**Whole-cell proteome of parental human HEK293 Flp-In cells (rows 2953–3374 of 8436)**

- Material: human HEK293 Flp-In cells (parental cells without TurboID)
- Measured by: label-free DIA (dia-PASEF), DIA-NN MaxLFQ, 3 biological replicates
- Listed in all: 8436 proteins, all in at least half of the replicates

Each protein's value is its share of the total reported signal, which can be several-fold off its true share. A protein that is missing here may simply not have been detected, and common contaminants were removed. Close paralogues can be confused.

| rank | gene | description | amount (ppm) |
| --- | --- | --- | --- |
| 2953 | THG1L | Probable tRNA(His) guanylyltransferase | 63 |
| 2954 | GTF2A1 | Transcription initiation factor IIA subunit 1 | 63 |
| 2955 | GTF2H1 | General transcription factor IIH subunit 1 | 63 |
| 2956 | TOR2A | Torsin-2A | 63 |
| 2957 | CDC27 | Cell division cycle protein 27 homolog | 63 |
| 2958 | ABCB10 | ATP-binding cassette sub-family B member 10, mitochondrial | 63 |
| 2959 | TMEM65 | Transmembrane protein 65 | 63 |
| 2960 | LAMB1 | Laminin subunit beta-1 | 63 |
| 2961 | STEEP1 | STING ER exit protein | 63 |
| 2962 | DDX10 | Probable ATP-dependent RNA helicase DDX10 | 63 |
| 2963 | THUMPD1 | THUMP domain-containing protein 1 | 63 |
| 2964 | ARID1A | AT-rich interactive domain-containing protein 1A | 63 |
| 2965 | ZNF706 | Zinc finger protein 706 | 63 |
| 2966 | CDAN1 | Codanin-1 | 63 |
| 2967 | OGFOD1 | Prolyl 3-hydroxylase OGFOD1 | 63 |
| 2968 | GNE | Bifunctional UDP-N-acetylglucosamine 2-epimerase/N-acetylmannosamine kinase | 63 |
| 2969 | MAP1S | Microtubule-associated protein 1S | 63 |
| 2970 | NSD1 | Histone-lysine N-methyltransferase, H3 lysine-36 specific | 63 |
| 2971 | CCDC88C | Protein Daple | 63 |
| 2972 | EIPR1 | EARP and GARP complex-interacting protein 1 | 63 |
| 2973 | CHP1 | Calcineurin B homologous protein 1 | 63 |
| 2974 | APAF1 | Apoptotic protease-activating factor 1 | 63 |
| 2975 | OCLN | Occludin | 63 |
| 2976 | GID8 | Glucose-induced degradation protein 8 homolog | 63 |
| 2977 | L3MBTL2 | Lethal(3)malignant brain tumor-like protein 2 | 63 |
| 2978 | PDLIM7 | PDZ and LIM domain protein 7 | 63 |
| 2979 | NVL | Nuclear valosin-containing protein-like | 63 |
| 2980 | BBX | HMG box transcription factor BBX | 63 |
| 2981 | UBXN4 | UBX domain-containing protein 4 | 63 |
| 2982 | PHF14 | PHD finger protein 14 | 62 |
| 2983 | SIGMAR1 | Sigma non-opioid intracellular receptor 1 | 62 |
| 2984 | SRA1 | Steroid receptor RNA activator 1 | 62 |
| 2985 | L3MBTL3 | Lethal(3)malignant brain tumor-like protein 3 | 62 |
| 2986 | PIGS | GPI-anchor transamidase component PIGS | 62 |
| 2987 | GAK | Cyclin-G-associated kinase | 62 |
| 2988 | B4GAT1 | Beta-1,4-glucuronyltransferase 1 | 62 |
| 2989 | TELO2 | Telomere length regulation protein TEL2 homolog | 62 |
| 2990 | ZC3H18 | Zinc finger CCCH domain-containing protein 18 | 62 |
| 2991 | WAPL | Wings apart-like protein homolog | 62 |
| 2992 | ADO | 2-aminoethanethiol dioxygenase | 62 |
| 2993 | GBA2 | Non-lysosomal glucosylceramidase | 62 |
| 2994 | PLEKHO2 | Pleckstrin homology domain-containing family O member 2 | 62 |
| 2995 | PCK2 | Phosphoenolpyruvate carboxykinase [GTP], mitochondrial | 62 |
| 2996 | TCAF1 | TRPM8 channel-associated factor 1 | 62 |
| 2997 | GRHPR | Glyoxylate reductase/hydroxypyruvate reductase | 62 |
| 2998 | SLC1A3 | Excitatory amino acid transporter 1 | 62 |
| 2999 | AARSD1 | Alanyl-tRNA editing protein Aarsd1 | 62 |
| 3000 | PCBD2 | Pterin-4-alpha-carbinolamine dehydratase 2 | 62 |
| 3001 | PRPS2 | Ribose-phosphate pyrophosphokinase 2 | 62 |
| 3002 | FMC1 | Protein FMC1 homolog | 62 |
| 3003 | FAM76A | Protein FAM76A | 62 |
| 3004 | YES1 | Tyrosine-protein kinase Yes | 62 |
| 3005 | PRCC | Proline-rich protein PRCC | 62 |
| 3006 | KIF20B | Kinesin-like protein KIF20B | 62 |
| 3007 | UTP14A | U3 small nucleolar RNA-associated protein 14 homolog A | 62 |
| 3008 | CTSC | Dipeptidyl peptidase 1 | 62 |
| 3009 | NAA20 | N-alpha-acetyltransferase 20 | 62 |
| 3010 | RBFOX2 | RNA binding protein fox-1 homolog 2 | 62 |
| 3011 | TRIM56 | E3 ubiquitin-protein ligase TRIM56 | 62 |
| 3012 | MRPL55 | Large ribosomal subunit protein mL55 | 62 |
| 3013 | LEO1 | RNA polymerase-associated protein LEO1 | 61 |
| 3014 | GRAMD1A | Protein Aster-A | 61 |
| 3015 | LNPK | Endoplasmic reticulum junction formation protein lunapark | 61 |
| 3016 | WASF1 | Actin-binding protein WASF1 | 61 |
| 3017 | CDC45 | Cell division control protein 45 homolog | 61 |
| 3018 | CNPY3 | Protein canopy homolog 3 | 61 |
| 3019 | CPT2 | Carnitine O-palmitoyltransferase 2, mitochondrial | 61 |
| 3020 | LCMT1 | Leucine carboxyl methyltransferase 1 | 61 |
| 3021 | RAB11B | Ras-related protein Rab-11B | 61 |
| 3022 | POLR2I | DNA-directed RNA polymerase II subunit RPB9 | 61 |
| 3023 | ABCC4 | ATP-binding cassette sub-family C member 4 | 61 |
| 3024 | PTER | N-acetyltaurine hydrolase | 61 |
| 3025 | SMARCAD1 | SWI/SNF-related matrix-associated actin-dependent regulator of chromatin subfamily A containing DEAD/H box 1 | 61 |
| 3026 | EXOSC1 | Exosome complex component CSL4 | 61 |
| 3027 | TRPS1 | Zinc finger transcription factor Trps1 | 61 |
| 3028 | DDRGK1 | DDRGK domain-containing protein 1 | 61 |
| 3029 | SNRNP27 | U4/U6.U5 small nuclear ribonucleoprotein 27 kDa protein | 61 |
| 3030 | ALG2 | Alpha-1,3/1,6-mannosyltransferase ALG2 | 61 |
| 3031 | ATP6V1D | V-type proton ATPase subunit D | 61 |
| 3032 | KIF22 | Kinesin-like protein KIF22 | 61 |
| 3033 | DPP8 | Dipeptidyl peptidase 8 | 61 |
| 3034 | NRBP1 | Nuclear receptor-binding protein | 61 |
| 3035 | CAMSAP1 | Calmodulin-regulated spectrin-associated protein 1 | 61 |
| 3036 | CEP192 | Centrosomal protein of 192 kDa | 61 |
| 3037 | WDR26 | WD repeat-containing protein 26 | 61 |
| 3038 | PCNT | Pericentrin | 61 |
| 3039 | POLR2G | DNA-directed RNA polymerase II subunit RPB7 | 61 |
| 3040 | UBE2R2 | Ubiquitin-conjugating enzyme E2 R2 | 61 |
| 3041 | NUP42 | Nucleoporin NUP42 | 61 |
| 3042 | ERMP1 | Endoplasmic reticulum metallopeptidase 1 | 61 |
| 3043 | GSTZ1 | Maleylacetoacetate isomerase | 61 |
| 3044 | CGGBP1 | CGG triplet repeat-binding protein 1 | 61 |
| 3045 | CDC34 | Ubiquitin-conjugating enzyme E2 R1 | 61 |
| 3046 | CABIN1 | Calcineurin-binding protein cabin-1 | 61 |
| 3047 | DHCR24 | Delta(24)-sterol reductase | 61 |
| 3048 | CAP2 | Adenylyl cyclase-associated protein 2 | 61 |
| 3049 | SMAD2 | Mothers against decapentaplegic homolog 2 | 61 |
| 3050 | HIKESHI | Protein Hikeshi | 61 |
| 3051 | AKT2 | RAC-beta serine/threonine-protein kinase | 61 |
| 3052 | SDCBP | Syntenin-1 | 60 |
| 3053 | GLTP | Glycolipid transfer protein | 60 |
| 3054 | HDHD2 | Haloacid dehalogenase-like hydrolase domain-containing protein 2 | 60 |
| 3055 | FKBP9 | Peptidyl-prolyl cis-trans isomerase FKBP9 | 60 |
| 3056 | NOM1 | Nucleolar MIF4G domain-containing protein 1 | 60 |
| 3057 | TMF1 | TATA element modulatory factor | 60 |
| 3058 | SARM1 | NAD(+) hydrolase SARM1 | 60 |
| 3059 | COMMD2 | COMM domain-containing protein 2 | 60 |
| 3060 | PTPN23 | Tyrosine-protein phosphatase non-receptor type 23 | 60 |
| 3061 | ZHX2 | Zinc fingers and homeoboxes protein 2 | 60 |
| 3062 | PPWD1 | Peptidylprolyl isomerase domain and WD repeat-containing protein 1 | 60 |
| 3063 | ACSS1 | Acetyl-coenzyme A synthetase 2-like, mitochondrial | 60 |
| 3064 | BAZ1A | Bromodomain adjacent to zinc finger domain protein 1A | 60 |
| 3065 | SAP30BP | SAP30-binding protein | 60 |
| 3066 | ATP6V1C1 | V-type proton ATPase subunit C 1 | 60 |
| 3067 | PPP1R8 | Nuclear inhibitor of protein phosphatase 1 | 60 |
| 3068 | ATG7 | Ubiquitin-like modifier-activating enzyme ATG7 | 60 |
| 3069 | SOAT1 | Sterol O-acyltransferase 1 | 60 |
| 3070 | KDM3B | Lysine-specific demethylase 3B | 60 |
| 3071 | QDPR | Dihydropteridine reductase | 60 |
| 3072 | UQCRFS1 | Cytochrome b-c1 complex subunit Rieske, mitochondrial | 60 |
| 3073 | MCU | Calcium uniporter protein, mitochondrial | 60 |
| 3074 | SFXN2 | Sideroflexin-2 | 60 |
| 3075 | LMF2 | Lipase maturation factor 2 | 60 |
| 3076 | FASTKD2 | FAST kinase domain-containing protein 2, mitochondrial | 60 |
| 3077 | SCAF11 | Protein SCAF11 | 60 |
| 3078 | MAIP1 | m-AAA protease-interacting protein 1, mitochondrial | 60 |
| 3079 | MORC2 | ATPase MORC2 | 60 |
| 3080 | GOLM1 | Golgi membrane protein 1 | 60 |
| 3081 | RAB23 | Ras-related protein Rab-23 | 60 |
| 3082 | XPO4 | Exportin-4 | 60 |
| 3083 | PIAS4 | E3 SUMO-protein ligase PIAS4 | 60 |
| 3084 | TRNT1 | CCA tRNA nucleotidyltransferase 1, mitochondrial | 60 |
| 3085 | APOL2 | Apolipoprotein L2 | 60 |
| 3086 | NDUFC2 | NADH dehydrogenase [ubiquinone] 1 subunit C2 | 60 |
| 3087 | PPT2 | Lysosomal thioesterase PPT2 | 60 |
| 3088 | SIRT2 | NAD-dependent protein deacetylase sirtuin-2 | 60 |
| 3089 | ZC3H14 | Zinc finger CCCH domain-containing protein 14 | 60 |
| 3090 | MPZL1 | Myelin protein zero-like protein 1 | 60 |
| 3091 | SLC7A5 | Large neutral amino acids transporter small subunit 1 | 60 |
| 3092 | DHX36 | ATP-dependent DNA/RNA helicase DHX36 | 60 |
| 3093 | ASH2L | Set1/Ash2 histone methyltransferase complex subunit ASH2 | 59 |
| 3094 | CHD1 | Chromodomain-helicase-DNA-binding protein 1 | 59 |
| 3095 | CEP170 | Centrosomal protein of 170 kDa | 59 |
| 3096 | NECAP1 | Adaptin ear-binding coat-associated protein 1 | 59 |
| 3097 | PCYOX1L | Prenylcysteine oxidase 1-like | 59 |
| 3098 | ISY1 | Pre-mRNA-splicing factor ISY1 homolog | 59 |
| 3099 | SPAG5 | Sperm-associated antigen 5 | 59 |
| 3100 | ZNF346 | Zinc finger protein 346 | 59 |
| 3101 | CTR9 | RNA polymerase-associated protein CTR9 homolog | 59 |
| 3102 | CHEK2 | Serine/threonine-protein kinase Chk2 | 59 |
| 3103 | HGH1 | Protein HGH1 homolog | 59 |
| 3104 | SURF2 | Surfeit locus protein 2 | 59 |
| 3105 | SCD | Stearoyl-CoA desaturase | 59 |
| 3106 | MGMT | Methylated-DNA--protein-cysteine methyltransferase | 59 |
| 3107 | THOC5 | THO complex subunit 5 | 59 |
| 3108 | BRK1 | Protein BRICK1 | 59 |
| 3109 | MAP4K5 | Mitogen-activated protein kinase kinase kinase kinase 5 | 59 |
| 3110 | CDC40 | Pre-mRNA-processing factor 17 | 59 |
| 3111 | NFYA | Nuclear transcription factor Y subunit alpha | 59 |
| 3112 | PTRH2 | Peptidyl-tRNA hydrolase 2, mitochondrial | 59 |
| 3113 | LSR | Lipolysis-stimulated lipoprotein receptor | 59 |
| 3114 | UBE3A | Ubiquitin-protein ligase E3A | 59 |
| 3115 | ASAH1 | Acid ceramidase | 59 |
| 3116 | SORT1 | Sortilin | 59 |
| 3117 | STRN4 | Striatin-4 | 59 |
| 3118 | TJP2 | Tight junction protein 2 | 59 |
| 3119 | FSD1 | Fibronectin type III and SPRY domain-containing protein 1 | 59 |
| 3120 | NELFA | Negative elongation factor A | 59 |
| 3121 | CTPS2 | CTP synthase 2 | 59 |
| 3122 | GGH | Gamma-glutamyl hydrolase | 59 |
| 3123 | RIOK2 | Serine/threonine-protein kinase RIO2 | 59 |
| 3124 | SZRD1 | SUZ RNA-binding domain-containing | 59 |
| 3125 | STK24 | Serine/threonine-protein kinase 24 | 59 |
| 3126 | UBIAD1 | UbiA prenyltransferase domain-containing protein 1 | 58 |
| 3127 | MRFAP1 | MORF4 family-associated protein 1 | 58 |
| 3128 | TMTC3 | Protein O-mannosyl-transferase TMTC3 | 58 |
| 3129 | SETD7 | Histone-lysine N-methyltransferase SETD7 | 58 |
| 3130 | REXO4 | RNA exonuclease 4 | 58 |
| 3131 | CA8 | Carbonic anhydrase-related protein | 58 |
| 3132 | HDAC8 | Histone deacetylase 8 | 58 |
| 3133 | FOXK1 | Forkhead box protein K1 | 58 |
| 3134 | BCS1L | Mitochondrial chaperone BCS1 | 58 |
| 3135 | MRRF | Ribosome-recycling factor, mitochondrial | 58 |
| 3136 | SLC38A1 | Sodium-coupled neutral amino acid symporter 1 | 58 |
| 3137 | NFYB | Nuclear transcription factor Y subunit beta | 58 |
| 3138 | PARP2 | Poly [ADP-ribose] polymerase 2 | 58 |
| 3139 | TIMELESS | Protein timeless homolog | 58 |
| 3140 | SFT2D3 | Vesicle transport protein SFT2C | 58 |
| 3141 | ITGA5 | Integrin alpha-5 | 58 |
| 3142 | GNL3L | Guanine nucleotide-binding protein-like 3-like protein | 58 |
| 3143 | CCDC97 | Coiled-coil domain-containing protein 97 | 58 |
| 3144 | TOR1A | Torsin-1A | 58 |
| 3145 | LANCL2 | LanC-like protein 2 | 58 |
| 3146 | DCAF13 | DDB1- and CUL4-associated factor 13 | 58 |
| 3147 | BNIP1 | Vesicle transport protein SEC20 | 58 |
| 3148 | NDC80 | Kinetochore protein NDC80 homolog | 58 |
| 3149 | CAAP1 | Caspase activity and apoptosis inhibitor 1 | 58 |
| 3150 | TP53BP1 | TP53-binding protein 1 | 58 |
| 3151 | TMEM201 | Transmembrane protein 201 | 58 |
| 3152 | RWDD4 | RWD domain-containing protein 4 | 58 |
| 3153 | FAM168B | Myelin-associated neurite-outgrowth inhibitor | 58 |
| 3154 | EXOC1 | Exocyst complex component 1 | 58 |
| 3155 | PDK3 | [Pyruvate dehydrogenase (acetyl-transferring)] kinase isozyme 3, mitochondrial | 58 |
| 3156 | URM1 | Ubiquitin-related modifier 1 | 58 |
| 3157 | NDC1 | Nucleoporin NDC1 | 58 |
| 3158 | FLOT2 | Flotillin-2 | 58 |
| 3159 | TJP1 | Tight junction protein 1 | 58 |
| 3160 | TPX2 | Targeting protein for Xklp2 | 57 |
| 3161 | TRMT5 | tRNA (guanine(37)-N(1))-methyltransferase | 57 |
| 3162 | POGZ | Pogo transposable element with ZNF domain | 57 |
| 3163 | ISCU | Iron-sulfur cluster assembly enzyme ISCU | 57 |
| 3164 | ARG2 | Arginase-2, mitochondrial | 57 |
| 3165 | UBE3D | E3 ubiquitin-protein ligase E3D | 57 |
| 3166 | IER3IP1 | Immediate early response 3-interacting protein 1 | 57 |
| 3167 | ZMYM2 | Zinc finger MYM-type protein 2 | 57 |
| 3168 | POLI | DNA polymerase iota | 57 |
| 3169 | MAP2K7 | Dual specificity mitogen-activated protein kinase kinase 7 | 57 |
| 3170 | TEX10 | Testis-expressed protein 10 | 57 |
| 3171 | HAUS5 | HAUS augmin-like complex subunit 5 | 57 |
| 3172 | CENPF | Centromere protein F | 57 |
| 3173 | RAP1B | Ras-related protein Rap-1b | 57 |
| 3174 | KIDINS220 | Kinase D-interacting substrate of 220 kDa | 57 |
| 3175 | M6PR | Cation-dependent mannose-6-phosphate receptor | 57 |
| 3176 | CPSF1 | Cleavage and polyadenylation specificity factor subunit 1 | 57 |
| 3177 | PAXBP1 | PAX3- and PAX7-binding protein 1 | 57 |
| 3178 | SNX4 | Sorting nexin-4 | 57 |
| 3179 | GINS4 | DNA replication complex GINS protein SLD5 | 57 |
| 3180 | CEP44 | Centrosomal protein of 44 kDa | 57 |
| 3181 | TOE1 | Target of EGR1 protein 1 | 57 |
| 3182 | STAU2 | Double-stranded RNA-binding protein Staufen homolog 2 | 57 |
| 3183 | RBM34 | RNA-binding protein 34 | 57 |
| 3184 | RSL24D1 | Probable ribosome biogenesis protein RLP24 | 57 |
| 3185 | ARHGEF7 | Rho guanine nucleotide exchange factor 7 | 57 |
| 3186 | CTNNAL1 | Alpha-catulin | 57 |
| 3187 | SEC24A | Protein transport protein Sec24A | 57 |
| 3188 | MACO1 | Macoilin | 57 |
| 3189 | PLK1 | Serine/threonine-protein kinase PLK1 | 57 |
| 3190 | C1orf174 | UPF0688 protein C1orf174 | 57 |
| 3191 | NEFL | Neurofilament light polypeptide | 57 |
| 3192 | NEK9 | Serine/threonine-protein kinase Nek9 | 57 |
| 3193 | OPTN | Optineurin | 57 |
| 3194 | ANAPC1 | Anaphase-promoting complex subunit 1 | 57 |
| 3195 | HELZ | Probable helicase with zinc finger domain | 57 |
| 3196 | PLEKHA7 | Pleckstrin homology domain-containing family A member 7 | 57 |
| 3197 | PHF8 | Histone lysine demethylase PHF8 | 57 |
| 3198 | YTHDF1 | YTH domain-containing family protein 1 | 57 |
| 3199 | PBRM1 | Protein polybromo-1 | 57 |
| 3200 | SLC25A19 | Mitochondrial thiamine pyrophosphate carrier | 57 |
| 3201 | MPC1 | Mitochondrial pyruvate carrier 1 | 57 |
| 3202 | RPRD2 | Regulation of nuclear pre-mRNA domain-containing protein 2 | 57 |
| 3203 | SURF6 | Surfeit locus protein 6 | 57 |
| 3204 | XRN1 | 5'-3' exoribonuclease 1 | 57 |
| 3205 | NGDN | Neuroguidin | 57 |
| 3206 | SORBS1 | Sorbin and SH3 domain-containing protein 1 | 56 |
| 3207 | ERO1B | ERO1-like protein beta | 56 |
| 3208 | COG5 | Conserved oligomeric Golgi complex subunit 5 | 56 |
| 3209 | POLR1A | DNA-directed RNA polymerase I subunit RPA1 | 56 |
| 3210 | HSDL1 | Inactive hydroxysteroid dehydrogenase-like protein 1 | 56 |
| 3211 | SLC19A1 | Reduced folate transporter | 56 |
| 3212 | RPS6KB1 | Ribosomal protein S6 kinase beta-1 | 56 |
| 3213 | WDHD1 | WD repeat and HMG-box DNA-binding protein 1 | 56 |
| 3214 | DERA | Deoxyribose-phosphate aldolase | 56 |
| 3215 | CLK3 | Dual specificity protein kinase CLK3 | 56 |
| 3216 | GAA | Lysosomal alpha-glucosidase | 56 |
| 3217 | RILPL1 | RILP-like protein 1 | 56 |
| 3218 | TIMM10 | Mitochondrial import inner membrane translocase subunit Tim10 | 56 |
| 3219 | TMEM70 | Transmembrane protein 70, mitochondrial | 56 |
| 3220 | NME4 | Nucleoside diphosphate kinase, mitochondrial | 56 |
| 3221 | POLD3 | DNA polymerase delta subunit 3 | 56 |
| 3222 | TAX1BP3 | Tax1-binding protein 3 | 56 |
| 3223 | RLIG1 | RNA ligase 1 | 56 |
| 3224 | RBM26 | RNA-binding protein 26 | 56 |
| 3225 | PSME3IP1 | PSME3-interacting protein | 56 |
| 3226 | DLGAP5 | Disks large-associated protein 5 | 56 |
| 3227 | GATD1 | Glutamine amidotransferase-like class 1 domain-containing protein 1 | 56 |
| 3228 | NIBAN2 | Protein Niban 2 | 56 |
| 3229 | AK4 | Adenylate kinase 4, mitochondrial | 56 |
| 3230 | CCS | Copper chaperone for superoxide dismutase | 56 |
| 3231 | CDC42EP1 | Cdc42 effector protein 1 | 56 |
| 3232 | AP1S1 | AP-1 complex subunit sigma-1A | 56 |
| 3233 | DCPS | m7GpppX diphosphatase | 56 |
| 3234 | KLHDC4 | Kelch domain-containing protein 4 | 56 |
| 3235 | POLR1E | DNA-directed RNA polymerase I subunit RPA49 | 56 |
| 3236 | COG6 | Conserved oligomeric Golgi complex subunit 6 | 56 |
| 3237 | ZNF566 | Zinc finger protein 566 | 56 |
| 3238 | GLYR1 | Cytokine-like nuclear factor N-PAC | 56 |
| 3239 | RIMOC1 | RAB7A-interacting MON1-CCZ1 complex subunit 1 | 56 |
| 3240 | URB1 | Nucleolar pre-ribosomal-associated protein 1 | 56 |
| 3241 | GABPA | GA-binding protein alpha chain | 56 |
| 3242 | ANXA3 | Annexin A3 | 56 |
| 3243 | EMC3 | ER membrane protein complex subunit 3 | 56 |
| 3244 | EMC10 | ER membrane protein complex subunit 10 | 55 |
| 3245 | PKP2 | Plakophilin-2 | 55 |
| 3246 | ZNF227 | Zinc finger protein 227 | 55 |
| 3247 | TRAPPC4 | Trafficking protein particle complex subunit 4 | 55 |
| 3248 | ZNF622 | Cytoplasmic 60S subunit biogenesis factor ZNF622 | 55 |
| 3249 | CDK5RAP1 | Mitochondrial tRNA methylthiotransferase CDK5RAP1 | 55 |
| 3250 | TAB1 | TGF-beta-activated kinase 1 and MAP3K7-binding protein 1 | 55 |
| 3251 | PDIA5 | Protein disulfide-isomerase A5 | 55 |
| 3252 | STK4 | Serine/threonine-protein kinase 4 | 55 |
| 3253 | ARMCX2 | Armadillo repeat-containing X-linked protein 2 | 55 |
| 3254 | DVL2 | Segment polarity protein dishevelled homolog DVL-2 | 55 |
| 3255 | DNAJC10 | DnaJ homolog subfamily C member 10 | 55 |
| 3256 | NRAS | GTPase NRas | 55 |
| 3257 | PDRG1 | p53 and DNA damage-regulated protein 1 | 55 |
| 3258 | CHRAC1 | Chromatin accessibility complex protein 1 | 55 |
| 3259 | DGLUCY | D-glutamate cyclase, mitochondrial | 55 |
| 3260 | STAMBP | STAM-binding protein | 55 |
| 3261 | AFDN | Afadin | 55 |
| 3262 | PATL1 | Protein PAT1 homolog 1 | 55 |
| 3263 | ABRAXAS2 | BRISC complex subunit Abraxas 2 | 55 |
| 3264 | SCCPDH | Saccharopine dehydrogenase-like oxidoreductase | 55 |
| 3265 | CENPH | Centromere protein H | 55 |
| 3266 | CCNK | Cyclin-K | 55 |
| 3267 | SMIM20 | Small integral membrane protein 20 | 55 |
| 3268 | PON2 | Serum paraoxonase/arylesterase 2 | 55 |
| 3269 | FHL3 | Four and a half LIM domains protein 3 | 55 |
| 3270 | LZIC | Protein LZIC | 55 |
| 3271 | SMARCD2 | SWI/SNF-related matrix-associated actin-dependent regulator of chromatin subfamily D member 2 | 55 |
| 3272 | CD59 | CD59 glycoprotein | 55 |
| 3273 | PLGRKT | Plasminogen receptor (KT) | 55 |
| 3274 | ZCCHC8 | Zinc finger CCHC domain-containing protein 8 | 55 |
| 3275 | INO80C | INO80 complex subunit C | 55 |
| 3276 | SLC6A15 | Sodium-dependent neutral amino acid transporter B(0)AT2 | 55 |
| 3277 | CCNC | Cyclin-C | 55 |
| 3278 | GCA | Grancalcin | 54 |
| 3279 | TRIAP1 | TP53-regulated inhibitor of apoptosis 1 | 54 |
| 3280 | DNAJC11 | DnaJ homolog subfamily C member 11 | 54 |
| 3281 | WDR6 | tRNA (34-2'-O)-methyltransferase regulator WDR6 | 54 |
| 3282 | MRPS18C | Small ribosomal subunit protein bS18m | 54 |
| 3283 | POLR3F | DNA-directed RNA polymerase III subunit RPC6 | 54 |
| 3284 | ZNF106 | Zinc finger protein 106 | 54 |
| 3285 | CTNNBIP1 | Beta-catenin-interacting protein 1 | 54 |
| 3286 | IMP4 | U3 small nucleolar ribonucleoprotein protein IMP4 | 54 |
| 3287 | HSDL2 | Hydroxysteroid dehydrogenase-like protein 2 | 54 |
| 3288 | EMC4 | ER membrane protein complex subunit 4 | 54 |
| 3289 | DNAJC12 | DnaJ homolog subfamily C member 12 | 54 |
| 3290 | AGFG1 | Arf-GAP domain and FG repeat-containing protein 1 | 54 |
| 3291 | RAB3GAP2 | Rab3 GTPase-activating protein non-catalytic subunit | 54 |
| 3292 | CUX2 | Homeobox protein cut-like 2 | 54 |
| 3293 | NIPBL | Nipped-B-like protein | 54 |
| 3294 | POLG | DNA polymerase subunit gamma-1 | 54 |
| 3295 | GIPC1 | PDZ domain-containing protein GIPC1 | 54 |
| 3296 | TIMM17B | Mitochondrial import inner membrane translocase subunit Tim17-B | 54 |
| 3297 | ASMTL | Probable bifunctional dTTP/UTP pyrophosphatase/methyltransferase protein | 54 |
| 3298 | GPATCH8 | G patch domain-containing protein 8 | 54 |
| 3299 | MVB12A | Multivesicular body subunit 12A | 54 |
| 3300 | CUL5 | Cullin-5 | 54 |
| 3301 | CHD8 | Chromodomain-helicase-DNA-binding protein 8 | 54 |
| 3302 | ICMT | Protein-S-isoprenylcysteine O-methyltransferase | 54 |
| 3303 | CYP51A1 | Lanosterol 14-alpha demethylase | 54 |
| 3304 | PPIL3 | Peptidyl-prolyl cis-trans isomerase-like 3 | 54 |
| 3305 | TATDN1 | Deoxyribonuclease TATDN1 | 54 |
| 3306 | FAM118B | Protein FAM118B | 54 |
| 3307 | RBP1 | Retinol-binding protein 1 | 54 |
| 3308 | PALLD | Palladin | 54 |
| 3309 | RNF20 | E3 ubiquitin-protein ligase BRE1A | 54 |
| 3310 | SIRT5 | NAD-dependent protein deacylase sirtuin-5, mitochondrial | 54 |
| 3311 | GPN1 | GPN-loop GTPase 1 | 54 |
| 3312 | NOL7 | U3 small nucleolar RNA-associated protein NOL7 | 54 |
| 3313 | PEX3 | Peroxisomal biogenesis factor 3 | 54 |
| 3314 | NUCB1 | Nucleobindin-1 | 54 |
| 3315 | QTRT2 | Queuine tRNA-ribosyltransferase accessory subunit 2 | 54 |
| 3316 | GRK6 | G protein-coupled receptor kinase 6 | 54 |
| 3317 | GOSR1 | Golgi SNAP receptor complex member 1 | 54 |
| 3318 | TRAF2 | TNF receptor-associated factor 2 | 54 |
| 3319 | GBF1 | Golgi-specific brefeldin A-resistance guanine nucleotide exchange factor 1 | 54 |
| 3320 | TUT4 | Terminal uridylyltransferase 4 | 54 |
| 3321 | PTGR2 | Prostaglandin reductase 2 | 54 |
| 3322 | SMAP | Small acidic protein | 54 |
| 3323 | NPTN | Neuroplastin | 54 |
| 3324 | PRUNE1 | Exopolyphosphatase PRUNE1 | 53 |
| 3325 | TIMM9 | Mitochondrial import inner membrane translocase subunit Tim9 | 53 |
| 3326 | PALD1 | Paladin | 53 |
| 3327 | NECAP2 | Adaptin ear-binding coat-associated protein 2 | 53 |
| 3328 | GPALPP1 | GPALPP motifs-containing protein 1 | 53 |
| 3329 | KIF13B | Kinesin-like protein KIF13B | 53 |
| 3330 | SMAD4 | Mothers against decapentaplegic homolog 4 | 53 |
| 3331 | LARS2 | Leucine--tRNA ligase, mitochondrial | 53 |
| 3332 | RBM42 | RNA-binding protein 42 | 53 |
| 3333 | MAN2B1 | Lysosomal alpha-mannosidase | 53 |
| 3334 | CUX1 | Homeobox protein cut-like 1 | 53 |
| 3335 | VPS36 | Vacuolar protein-sorting-associated protein 36 | 53 |
| 3336 | RFT1 | Man(5)GlcNAc(2)-PP-dolichol translocation protein RFT1 | 53 |
| 3337 | CD99 | CD99 antigen | 53 |
| 3338 | WDR33 | pre-mRNA 3' end processing protein WDR33 | 53 |
| 3339 | PAPSS2 | Bifunctional 3'-phosphoadenosine 5'-phosphosulfate synthase 2 | 53 |
| 3340 | KHDRBS3 | KH domain-containing, RNA-binding, signal transduction-associated protein 3 | 53 |
| 3341 | CST3 | Cystatin-C | 53 |
| 3342 | HAUS3 | HAUS augmin-like complex subunit 3 | 53 |
| 3343 | SLC27A4 | Long-chain fatty acid transport protein 4 | 53 |
| 3344 | UFSP2 | Ufm1-specific protease 2 | 53 |
| 3345 | TTC28 | Tetratricopeptide repeat protein 28 | 53 |
| 3346 | FUCA1 | Tissue alpha-L-fucosidase | 53 |
| 3347 | USF2 | Upstream stimulatory factor 2 | 53 |
| 3348 | ERI1 | 3'-5' exoribonuclease 1 | 53 |
| 3349 | NKIRAS2 | NF-kappa-B inhibitor-interacting Ras-like protein 2 | 53 |
| 3350 | H1-0 | Histone H1.0 | 53 |
| 3351 | DHX40 | Probable ATP-dependent RNA helicase DHX40 | 53 |
| 3352 | IQGAP2 | Ras GTPase-activating-like protein IQGAP2 | 53 |
| 3353 | RBM27 | RNA-binding protein 27 | 53 |
| 3354 | CDK2AP1 | Cyclin-dependent kinase 2-associated protein 1 | 53 |
| 3355 | MAP7D1 | MAP7 domain-containing protein 1 | 53 |
| 3356 | THTPA | Thiamine-triphosphatase | 53 |
| 3357 | CUSTOS | Protein CUSTOS | 53 |
| 3358 | PRKAB1 | 5'-AMP-activated protein kinase subunit beta-1 | 53 |
| 3359 | ECD | Protein ecdysoneless homolog | 53 |
| 3360 | TENM3 | Teneurin-3 | 53 |
| 3361 | LYRM2 | LYR motif-containing protein 2 | 53 |
| 3362 | BRD1 | Bromodomain-containing protein 1 | 53 |
| 3363 | SCIN | Scinderin | 53 |
| 3364 | TTF2 | Transcription termination factor 2 | 53 |
| 3365 | SURF1 | Surfeit locus protein 1 | 53 |
| 3366 | GPR107 | Protein GPR107 | 53 |
| 3367 | RMDN1 | Regulator of microtubule dynamics protein 1 | 53 |
| 3368 | LEMD2 | LEM domain-containing protein 2 | 53 |
| 3369 | CDK6 | Cyclin-dependent kinase 6 | 52 |
| 3370 | PI4KB | Phosphatidylinositol 4-kinase beta | 52 |
| 3371 | STRIP1 | Striatin-interacting protein 1 | 52 |
| 3372 | RALGAPA1 | Ral GTPase-activating protein subunit alpha-1 | 52 |
| 3373 | UQCRQ | Cytochrome b-c1 complex subunit 8 | 52 |
| 3374 | MIS12 | Protein MIS12 homolog | 52 |